Homo sapiens CRYGS Gamma-crystallin S [P22914]

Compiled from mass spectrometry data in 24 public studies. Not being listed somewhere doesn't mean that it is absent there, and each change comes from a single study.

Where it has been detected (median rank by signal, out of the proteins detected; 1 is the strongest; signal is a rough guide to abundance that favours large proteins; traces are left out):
- lens: #4 of 880 (2 studies, 3 to 6)
- anterior lens capsule: #14 of 5500 (1 study)
- lens capsule: #85 of 680 (2 studies, 35 to 140)
- aqueous humor: #100 of 700 (7 studies, 57 to 140)
- vitreous humor: #140 of 600 (4 studies, 9 to 320)
- uterine fluid: #390 of 2400 (1 study)
- teratoma: #530 of 3400 (1 study)
- stem cell-derived cardiomyocyte aggregates: #2400 of 4000 (1 study)
- Ewing sarcoma cells: #4900 of 7300 (1 study)
- U2OS cells: #5000 of 7500 (2 studies, 3100 to 6900)

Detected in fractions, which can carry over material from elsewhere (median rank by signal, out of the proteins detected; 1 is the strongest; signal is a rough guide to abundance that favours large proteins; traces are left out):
- lens, urea-insoluble fraction: #13 of 400 (1 study)
- aqueous humor, depleted of abundant proteins: #19 of 530 (1 study)
- retina, lysis buffer extract: #720 of 4400 (1 study)
- retina, RIPA buffer extract: #940 of 4600 (1 study)
- hippocampus, RIPA buffer extract: #1000 of 4200 (1 study)
- hippocampus, lysis buffer extract: #1200 of 4300 (1 study)

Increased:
- human U2OS osteosarcoma cells | Nutlin-3a (24 h) vs DMSO, in parental cells | 1.7× (n=10)

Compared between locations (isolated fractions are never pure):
- extracellular vesicles isolated by density gradient from postmortem brain tissue of individuals with Alzheimer's disease | density fraction 4 (endo-lysosomal-enriched EVs) vs fraction 1 (plasma membrane-enriched EVs) | 3.4× lower (n=8)